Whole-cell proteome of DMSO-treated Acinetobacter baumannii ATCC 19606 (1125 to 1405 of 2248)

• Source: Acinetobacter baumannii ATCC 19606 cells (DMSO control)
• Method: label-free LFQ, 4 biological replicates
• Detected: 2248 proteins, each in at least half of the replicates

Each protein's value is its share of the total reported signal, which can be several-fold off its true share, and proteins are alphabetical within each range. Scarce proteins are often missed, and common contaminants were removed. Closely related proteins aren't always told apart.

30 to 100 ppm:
Amylovoran biosynthesis glycosyltransferase AmsE (amsE); Anhydro-N-acetylmuramic acid kinase (anmK); Amino-acid acetyltransferase (argA); Chorismate synthase (aroC); 8-amino-7-oxononanoate synthase (bioF); Siroheme synthase (cobA); 3-demethoxyubiquinol 3-hydroxylase (coq); Cold shock-like protein CspE (cspE); Protein CsuE (csuE); CRISPR-derived RNA endonuclease Csy4 (csy4); Cation efflux system protein CzcA (czcA); Beta-ketoadipyl CoA thiolase (D0C6R1); Ribonuclease H (dnaQ); D-aminoacyl-tRNA deacylase (dtd); tRNA-dihydrouridine(20/20a) synthase (dusA); Esterase (est); S-formylglutathione hydrolase (fghA); DNA-binding protein Fis (fis); Dihydrofolate reductase (folA); 2-amino-4-hydroxy-6-hydroxymethyldihydropteridine diphosphokinase (folK).
Bifunctional glutamine synthetase adenylyltransferase/adenylyl-removing enzyme (glnE); DnaA regulatory inactivator Hda (hda); GTPase HflX (hflX); Arc domain-containing protein (HMPREF0010_00003); Type II secretion system protein L (HMPREF0010_00073); Putative beta-barrel assembly-enhancing protease (HMPREF0010_00081); Phospholipase, patatin family (HMPREF0010_00087); Spore Coat Protein U domain protein (HMPREF0010_00111); Mce/MlaD domain-containing protein (HMPREF0010_00124); Peptidase, T1 family (HMPREF0010_00165); Uncharacterized protein (HMPREF0010_00217); Putative HTH-type transcriptional regulator MetR (HMPREF0010_00218); Hydrolase, P-loop family (HMPREF0010_00225); Transporter, small conductance mechanosensitive ion channel MscS family protein (HMPREF0010_00263); Hydrolase_4 domain-containing protein (HMPREF0010_00301); Iron-containing redox enzyme family protein (HMPREF0010_00305); Transcriptional regulator, HxlR family (HMPREF0010_00326); Universal stress protein (HMPREF0010_00375); Putative Ktr system potassium uptake protein A (HMPREF0010_00413); Uncharacterized protein (HMPREF0010_00417).
Oxidoreductase, short chain dehydrogenase/reductase family protein (HMPREF0010_00461); Pyridine nucleotide-disulfide oxidoreductase (HMPREF0010_00501); D-bifunctional domain protein (HMPREF0010_00508); Uncharacterized protein (HMPREF0010_00558); Cytosine-specific methyltransferase (HMPREF0010_00562); Uncharacterized protein (HMPREF0010_00579); Lipoprotein (HMPREF0010_00638); LysR substrate binding domain protein (HMPREF0010_00643); Transcriptional regulator, LysR family (HMPREF0010_00648); TonB-dependent siderophore receptor (HMPREF0010_00652); Dihydrolipoamide acetyltransferase component of pyruvate dehydrogenase complex (HMPREF0010_00676); TENA/THI-4 family protein (HMPREF0010_00681); Uncharacterized protein (HMPREF0010_00699); AlcB domain-containing protein (HMPREF0010_00723); Dyp-type peroxidase family protein (HMPREF0010_00757); Phosphoglycerate mutase family protein (HMPREF0010_00762); Uncharacterized protein (HMPREF0010_00788); Transcriptional regulator, TetR family (HMPREF0010_00819); ABC transporter, ATP-binding protein (HMPREF0010_00824); Uncharacterized protein (HMPREF0010_00834).
FxsA cytoplasmic membrane protein (HMPREF0010_00843); DUF87 domain-containing protein (HMPREF0010_00868); Uncharacterized protein (HMPREF0010_00900); AB hydrolase-1 domain-containing protein (HMPREF0010_00918); ABC transporter, substrate-binding protein, family 3 (HMPREF0010_00975); Oxidoreductase, short chain dehydrogenase/reductase family protein (HMPREF0010_00991); Methyltransferase domain protein (HMPREF0010_01004); IclR helix-turn-helix domain protein (HMPREF0010_01031); AAA domain-containing protein (HMPREF0010_01068); Acetyltransferase, GNAT family (HMPREF0010_01103); Type IV / VI secretion system protein, DotU family (HMPREF0010_01111); Type VI secretion protein, VC_A0114 family (HMPREF0010_01112); Uncharacterized protein (HMPREF0010_01119); Lipoprotein (HMPREF0010_01144); 3-hydroxyacyl-CoA dehydrogenase, NAD binding domain protein (HMPREF0010_01161); BolA-like protein (HMPREF0010_01187); Bacterial transferase hexapeptide repeat protein (HMPREF0010_01201); Uncharacterized protein (HMPREF0010_01206); Copper-resistance protein, CopA family (HMPREF0010_01210); Biotin--[acetyl-CoA-carboxylase] ligase (HMPREF0010_01297).
Succinate-semialdehyde dehydrogenase (HMPREF0010_01350); Uncharacterized protein (HMPREF0010_01372); Uncharacterized protein (HMPREF0010_01376); Class II glutamine amidotransferase (HMPREF0010_01384); Hemerythrin HHE cation binding domain protein (HMPREF0010_01385); Uncharacterized protein (HMPREF0010_01431); Uncharacterized protein (HMPREF0010_01435); Uncharacterized protein (HMPREF0010_01439); Thioesterase family protein (HMPREF0010_01466); Enoyl-CoA hydratase/isomerase family protein (HMPREF0010_01476); Arylesterase (HMPREF0010_01521); Hydrolase, alpha/beta domain protein (HMPREF0010_01529); Ribosomal RNA small subunit methyltransferase D (HMPREF0010_01556); DUF445 family protein (HMPREF0010_01559); DNA-binding helix-turn-helix protein (HMPREF0010_01590); Uncharacterized protein (HMPREF0010_01607); Uncharacterized protein (HMPREF0010_01653); Enoyl-CoA hydratase/isomerase family protein (HMPREF0010_01680); Phosphogluconate dehydrogenase (Decarboxylating), NAD binding domain protein (HMPREF0010_01681); ThiF family protein (HMPREF0010_01694).
Efflux transporter, RND family, MFP subunit (HMPREF0010_01712); PKHD-type hydroxylase HMPREF0010_01754 (HMPREF0010_01754); Sel1 repeat protein (HMPREF0010_01758); TrkA N-terminal domain protein (HMPREF0010_01792); Uncharacterized protein (HMPREF0010_01801); Uncharacterized protein (HMPREF0010_01862); Polyphosphate kinase 2 (HMPREF0010_01885); DUF8198 domain-containing protein (HMPREF0010_01886); AAA_23 domain-containing protein (HMPREF0010_01893); Tetratricopeptide repeat protein (HMPREF0010_01913); Putative pre-16S rRNA nuclease (HMPREF0010_01916); IclR helix-turn-helix domain protein (HMPREF0010_01920); Lysozyme inhibitor LprI-like N-terminal domain-containing protein (HMPREF0010_01939); Hydrolase, alpha/beta domain protein (HMPREF0010_01942); Nudix-type nucleoside diphosphatase, YffH/AdpP family (HMPREF0010_01977); 3,5-cyclic adenosine monophosphate phosphodiesterase CpdA (HMPREF0010_01978); Permease, YjgP/YjgQ family (HMPREF0010_01996); Permease, YjgP/YjgQ family (HMPREF0010_01997); D12 class N6 adenine-specific DNA methyltransferase (HMPREF0010_02003); Uncharacterized protein (HMPREF0010_02008).
Endoribonuclease L-PSP (HMPREF0010_02029); Metalloprotease (HMPREF0010_02042); Oxidoreductase, short chain dehydrogenase/reductase family protein (HMPREF0010_02087); Lipid A biosynthesis (KDO)2-(Lauroyl)-lipid IVA acyltransferase (HMPREF0010_02127); Gammaproteobacterial enzyme transmembrane domain protein (HMPREF0010_02135); DUF3106 domain-containing protein (HMPREF0010_02136); Putative dGTPase (HMPREF0010_02151); Cytidyltransferase-related domain protein (HMPREF0010_02158); Uncharacterized protein (HMPREF0010_02208); Serine-type D-Ala-D-Ala carboxypeptidase (HMPREF0010_02222); Transporter, dicarboxylate/amino acid:cation Na+/H+ symporter family protein (HMPREF0010_02231); Uncharacterized protein (HMPREF0010_02234); Uncharacterized protein (HMPREF0010_02275); TonB-dependent siderophore receptor (HMPREF0010_02301); Smr domain protein (HMPREF0010_02322); Multifunctional tRNA nucleotidyl transferase/23-cyclic phosphodiesterase/2nucleotidase/phosphatase (HMPREF0010_02339); Ribosomal RNA small subunit methyltransferase E (HMPREF0010_02342); Uncharacterized protein (HMPREF0010_02375); HTH cro/C1-type domain-containing protein (HMPREF0010_02383); DNA-binding helix-turn-helix protein (HMPREF0010_02385).
Uncharacterized protein (HMPREF0010_02413); Transcriptional regulator, GntR family (HMPREF0010_02435); S-(Hydroxymethyl)glutathione synthase (HMPREF0010_02443); Signal peptide-containing protein (HMPREF0010_02447); Oxidoreductase, aldo/keto reductase family protein (HMPREF0010_02449); Putative ribosomal RNA large subunit methyltransferase A (HMPREF0010_02512); Uncharacterized protein (HMPREF0010_02558); Uncharacterized protein (HMPREF0010_02594); STAS domain-containing protein (HMPREF0010_02608); Monooxygenase, flavin-binding family (HMPREF0010_02654); YcxB domain-containing protein (HMPREF0010_02668); FAH family protein (HMPREF0010_02669); Uncharacterized protein (HMPREF0010_02682); Dihydrolipoyl dehydrogenase (HMPREF0010_02690); Uncharacterized protein (HMPREF0010_02691); ATPase/histidine kinase/DNA gyrase B/HSP90 domain protein (HMPREF0010_02715); Polysaccharide deacetylase (HMPREF0010_02720); Glucosamine inositolphosphorylceramide transferase 1 N-terminal domain-containing protein (HMPREF0010_02723); TonB-dependent receptor (HMPREF0010_02730); Uncharacterized protein (HMPREF0010_02732).
Uncharacterized protein (HMPREF0010_02739); Methyltranfer_dom domain-containing protein (HMPREF0010_02765); Phospholipase, patatin family (HMPREF0010_02767); Acetyl-CoA acetyltransferase (HMPREF0010_02770); Glyoxalase family protein (HMPREF0010_02779); AIG2-like family protein (HMPREF0010_02790); Putative alkylphosphonate utilization operon protein PhnA (HMPREF0010_02802); Efflux transporter, RND family, MFP subunit (HMPREF0010_02806); Response regulator receiver domain protein (HMPREF0010_02809); Uncharacterized protein (HMPREF0010_02832); PaaX-like protein (HMPREF0010_02851); Polyprenyl synthetase (HMPREF0010_02858); Oxidoreductase, short chain dehydrogenase/reductase family protein (HMPREF0010_02876); Uncharacterized protein (HMPREF0010_02897); Uncharacterized protein (HMPREF0010_02918); HTH cro/C1-type domain-containing protein (HMPREF0010_02927); YecA family protein (HMPREF0010_02945); Aminopeptidase P domain protein (HMPREF0010_02946); Ubiquinone biosynthesis hydroxylase, UbiH/UbiF/VisC/COQ6 family (HMPREF0010_02948); Transcriptional regulator, MerR family (HMPREF0010_02950).
Abhydrolase_3 domain-containing protein (HMPREF0010_02958); HMA domain-containing protein (HMPREF0010_02990); FCD domain protein (HMPREF0010_03039); Transcriptional regulator, GntR family (HMPREF0010_03050); Peptidase S24-like protein (HMPREF0010_03088); Uncharacterized protein (HMPREF0010_03112); Peptidase, M23 family (HMPREF0010_03150); Glutathione S-transferase, N-terminal domain protein (HMPREF0010_03160); Transcriptional regulator, Fur family (HMPREF0010_03193); OsmC-like protein (HMPREF0010_03202); Enoyl-CoA hydratase/isomerase family protein (HMPREF0010_03228); FCD domain protein (HMPREF0010_03265); Putative L-lactate dehydrogenase operon regulatory protein (HMPREF0010_03269); Uncharacterized protein (HMPREF0010_03312); Resolvase, N-terminal domain protein (HMPREF0010_03314); Uncharacterized protein (HMPREF0010_03316); Transcriptional regulator, TetR family (HMPREF0010_03350); Uncharacterized protein (HMPREF0010_03380); START domain protein (HMPREF0010_03392); Histidine triad domain protein (HMPREF0010_03404).
IclR helix-turn-helix domain protein (HMPREF0010_03420); Glyoxalase family protein (HMPREF0010_03421); Putative aminotransferase (HMPREF0010_03462); Uncharacterized protein (HMPREF0010_03465); DUF1737 domain-containing protein (HMPREF0010_03494); Transcriptional regulator, ArsR family (HMPREF0010_03519); Transporter, small conductance mechanosensitive ion channel MscS family protein (HMPREF0010_03523); Response regulator receiver domain protein (HMPREF0010_03530); Transporter, betaine/carnitine/choline family (HMPREF0010_03536); Uncharacterized protein (HMPREF0010_03551); Uncharacterized protein (HMPREF0010_03556); Uncharacterized protein (HMPREF0010_03563); DNA-binding helix-turn-helix protein (HMPREF0010_03589); DUF4142 domain-containing protein (HMPREF0010_03608); Metal/formaldehyde-sensitive transcriptional repressor (HMPREF0010_03681); Acyltransferase (HMPREF0010_03707); Initiator RepB protein (HMPREF0010_03733); DNA-binding helix-turn-helix protein (HMPREF0010_03744); Uncharacterized protein (HMPREF0010_03745); Uncharacterized protein (HMPREF0010_03746).
Peroxiredoxin, Ohr subfamily (HMPREF0010_03756); Histidine utilization repressor (hutC); Formimidoylglutamase (hutG); Iron-binding protein IscA (iscA); Probable potassium transport system protein kup (kup); 3-isopropylmalate dehydratase large subunit (leuC); 3-isopropylmalate dehydratase small subunit (leuD); Octanoyltransferase (lipB); Lipid A biosynthesis lauroyltransferase (lpxL); Maleylacetoacetate isomerase (maiA); Protein MazG (mazG); Malonate decarboxylase, epsilon subunit (mdcH); Homoserine O-succinyltransferase (metX); tRNA dimethylallyltransferase (miaA); tRNA-(MS[2]IO[6]A)-hydroxylase (miaE); Methylmalonate-semialdehyde dehydrogenase (Acylating) (mmsA); Ribosomal RNA small subunit methyltransferase H (mraW); Cell shape-determining protein MreC (mreC); Peptide methionine sulfoxide reductase MsrA (msrA); MTA/SAH nucleosidase (mtnN).
Formamidopyrimidine-DNA glycosylase (mutM); NAD kinase (nadK); Endonuclease III (nth); NDH-1 subunit L (nuoL); 4-hydroxythreonine-4-phosphate dehydrogenase (pdxA); Poly-beta-1,6 N-acetyl-D-glucosamine export porin PgaA (pgaA); Phosphate regulon transcriptional regulatory protein PhoB (phoB); Phosphate-specific transport system accessory protein PhoU (phoU); Phosphate transporter (pitA); Nicotinate phosphoribosyltransferase, (NAPRTase) family (pncB); Coenzyme PQQ synthesis protein B (pqqB); Phosphoribosylglycinamide formyltransferase (purN); Transcriptional regulatory protein QseB (qseB); DNA repair protein RadA (radA); ATP-dependent DNA helicase RecG (recG); Single-stranded-DNA-specific exonuclease RecJ (recJ); Riboflavin biosynthesis protein RibD (ribD); Riboflavin biosynthesis protein (ribF); Ribosome maturation factor RimM (rimM); Pseudouridine synthase (rluD).
Ribonuclease 3 (rnc); Ribonuclease T (rnt); RNA polymerase sigma-54 factor (rpoN); Zinc metalloprotease (rseP); Small ribosomal subunit biogenesis GTPase RsgA (rsgA); Ribosomal RNA small subunit methyltransferase I (rsmI); Protein RtcB (rtcB); Holliday junction ATP-dependent DNA helicase RuvA (ruvA); Ribosomal RNA small subunit methyltransferase B (sun); Hydroxyethylthiazole kinase (thiM); Thymidylate kinase (tmk); Tol-Pal system protein TolR (tolR); tRNA (cytidine(34)-2-O)-methyltransferase (trmL); tRNA pseudouridine synthase B (truB); Threonylcarbamoyl-AMP synthase (tsaC); Urease accessory protein UreG (ureG); UvrABC system protein C (uvrC); Vanillin dehydrogenase (vdh); 3-deoxy-D-manno-octulosonic acid transferase (waaA); Tol-pal system-associated acyl-CoA thioesterase (ybgC).
TIGR01666 family membrane protein (yccS).